== RRP15, Ribosomal RNA-processing protein 15 in Saccharomyces cerevisiae [Q06511] ==

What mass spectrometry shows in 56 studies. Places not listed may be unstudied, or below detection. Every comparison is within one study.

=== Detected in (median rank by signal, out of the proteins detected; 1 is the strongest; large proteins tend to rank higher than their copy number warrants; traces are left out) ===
- cultured cells — no. 1500 of 3500 (50 studies, middle half 1000 to 1700)

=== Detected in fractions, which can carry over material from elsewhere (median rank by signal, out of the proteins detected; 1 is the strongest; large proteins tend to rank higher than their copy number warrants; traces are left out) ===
- cultured cells, 78,000 g pellet — no. 430 of 2800 (1 study)
- cultured cells, ER membranes, Rtn1 immunoisolation — no. 430 of 1600 (1 study)
- cultured cells, 24,000 g pellet — no. 650 of 3400 (1 study)
- cultured cells, crude membranes — no. 680 of 3500 (1 study)
- cultured cells, nucleus — no. 690 of 3400 (1 study)
- cultured cells, chromatin — no. 800 of 4000 (1 study)
- cultured cells, 12,000 g pellet — no. 940 of 3600 (1 study)

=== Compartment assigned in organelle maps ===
- nucleus — yeast cells

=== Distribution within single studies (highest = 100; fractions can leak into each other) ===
- fractions of cultured cells: ER membranes, Rtn1 immunoisolation 100, crude membranes 40, whole 24, carbonate-washed membranes 3
- fractions of cultured cells: 30 kDa filter retentate 100, 50 kDa filter retentate 71, 100 kDa filter retentate 48
- fractions of cultured cells: 78,000 g pellet 100, 24,000 g pellet 74, 12,000 g pellet 53, 6,000 g pellet 39, down to 3,000 g pellet 30

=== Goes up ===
- 2 h recovery vs YPE growth, wild type — Saccharomyces cerevisiae cells — 1.7x (n=3)

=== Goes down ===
- tunicamycin (4 h) vs untreated — wild-type Saccharomyces cerevisiae cells grown in SCD medium — 2.7x (n=4)
- tunicamycin (4 h) vs untreated, in rpn4 deletion cells — wild-type Saccharomyces cerevisiae cells grown in SCD medium — 1.8x (n=4)
- ups1Δ vs wild type — Saccharomyces cerevisiae cells grown in synthetic complete glucose medium — 1.7x (n=4)
- Zeocin vs untreated, in wild-type cells — chromatin fraction of alpha-factor G1-arrested Saccharomyces cerevisiae cells — 1.4x (n=3)
- 42 °C for 60 min vs 25 °C, wild type — Saccharomyces cerevisiae cells — 2.5x (n=3)
- 42 °C for 60 min vs 25 °C, Hsf1-depleted Msn2/4-deleted cells — Saccharomyces cerevisiae cells — 7.2x (n=3)
- 37 °C for 60 min vs 25 °C, Hsf1-depleted Msn2/4-deleted cells — Saccharomyces cerevisiae cells — 2.8x (n=3)
- Hsf1 depletion with Msn2/Msn4 deletion vs wild type, at 37 °C for 60 min — Saccharomyces cerevisiae cells — 1.8x (n=3)
- 42 °C for 30 min vs 25 °C, control strain — Saccharomyces cerevisiae anchor-away strain cells — 1.7x (n=3)
- 8 mM DTT (2 h) vs untreated — whole-cell homogenate of Saccharomyces cerevisiae (strain SSY122) cells grown in SCD medium — 1.7x (n=3)
- 2 ug/ml tunicamycin (3 h) vs untreated — whole-cell homogenate of Saccharomyces cerevisiae (strain SSY122) cells grown in SCD medium — 1.8x (n=3)

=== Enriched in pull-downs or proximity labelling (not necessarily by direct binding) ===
- GFP-Sgt1 pull-down vs GFP alone, after heat shock at 42 °C for 30 min — anti-GFP pull-downs from Saccharomyces cerevisiae cells expressing GFP or GFP-Sgt1 — 2.4x (n=4)

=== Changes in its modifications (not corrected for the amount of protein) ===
- S28 phosphorylation (Q06511): nocodazole mitotic arrest (90 min) vs early S-phase (30 min) after release from G1 — W303 Saccharomyces cerevisiae cells synchronized in G1 with alpha factor and released — 1.3x higher (n=3)